**ndrg2 (Protein NDRG2), Danio rerio**

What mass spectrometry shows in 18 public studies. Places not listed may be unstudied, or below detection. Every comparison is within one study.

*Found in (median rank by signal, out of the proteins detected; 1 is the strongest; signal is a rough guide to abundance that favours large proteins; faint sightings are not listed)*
- retina — no. 38 of 1300 (1 study)
- brain — no. 120 of 800 (1 study)
- ventricle — no. 420 of 5000 (1 study)
- telencephalon — no. 160 of 700 (1 study)
- atrium — no. 490 of 5300 (1 study)
- tectum and habenula — no. 180 of 720 (1 study)
- eye — no. 420 of 2700 (1 study)
- liver — no. 470 of 3000 (2 studies, 360 to 580)
- medulla oblongata — no. 240 of 580 (1 study)
- heart — no. 360 of 1200 (1 study)
- larva — no. 410 of 1300 (3 studies, 300 to 790)
- heart atrium — no. 350 of 830 (1 study)
- larval trunk — no. 930 of 5700 (1 study)
- embryo — no. 960 of 4100 (2 studies, 100 to 1800)
- endothelial cells — no. 900 of 2000 (1 study)
- sperm — no. 2200 of 4700 (1 study)
- PAC2 cells — no. 4300 of 6400 (1 study)

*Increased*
- zebrafish PAC2 embryonic cell line cultured cells | day 14 (stationary phase) vs day 8 (exponential phase) | 2.9-fold (n=4)
- zebrafish PAC2 embryonic cell line cultured cells | day 28 (late stationary phase) vs day 4 (early exponential phase) | 13-fold (n=3)
- zebrafish PAC2 embryonic cell line cultured cells | day 18 (early stationary phase) vs day 7 (mid-exponential phase) | 6.5-fold (n=3)